**Bordetella pertussis metC Cystathionine beta-lyase**

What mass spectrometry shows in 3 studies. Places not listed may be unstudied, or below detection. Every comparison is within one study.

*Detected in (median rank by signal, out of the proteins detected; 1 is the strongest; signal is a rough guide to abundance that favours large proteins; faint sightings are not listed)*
• cultured cells | #600 of 1900 (2 studies, 390 to 810)

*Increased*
• Bordetella pertussis Tohama I cultured in Steiner-Scholte medium | hfq deletion vs wild type, both in iron-depleted medium | quantified only in hfq mutant iron-depleted (n=4)

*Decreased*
• Bordetella pertussis Tohama I cells grown in Stainer-Scholte medium | 50 mM MgSO4 modulating conditions vs non-modulating conditions, in wild type | 1.5× (n=5)